KIF15 (Kinesin motor domain-containing protein) in Gallus gallus

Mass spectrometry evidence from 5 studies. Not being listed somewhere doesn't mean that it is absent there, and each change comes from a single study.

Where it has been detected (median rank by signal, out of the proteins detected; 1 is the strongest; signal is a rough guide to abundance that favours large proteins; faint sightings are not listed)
- bursa of Fabricius (Gallus gallus with Reticuloendotheliosis virus) — no. 170 of 5600 (1 study)
- DT40 cells — no. 440 of 5100 (2 studies, 410 to 470)
- midbrain — no. 1100 of 5800 (1 study)
- chondrogenic micromass culture — no. 3200 of 5900 (1 study)

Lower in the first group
- chondrogenic micromass cultures from chicken embryonic limb bud chondroprogenitor cells; day 15 vs day 1 of chondrogenic culture: 3.4x (n=3)
- chondrogenic micromass cultures from chicken embryonic limb bud chondroprogenitor cells; day 6 vs day 1 of chondrogenic culture: 3.2x (n=3)